## orf19.4952.1 (peptidylprolyl isomerase) in Candida albicans

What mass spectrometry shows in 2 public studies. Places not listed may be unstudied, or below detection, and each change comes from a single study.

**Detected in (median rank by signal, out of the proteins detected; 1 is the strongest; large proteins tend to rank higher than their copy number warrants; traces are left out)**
- cultured cells | no. 560 of 3300 (1 study)
- bone marrow-derived macrophages (Mus musculus with Candida albicans) | no. 5000 of 9300 (1 study)

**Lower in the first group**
- Spider medium vs YNB minimal medium, in Candida albicans SC5314 cells: 2.2-fold (n=4)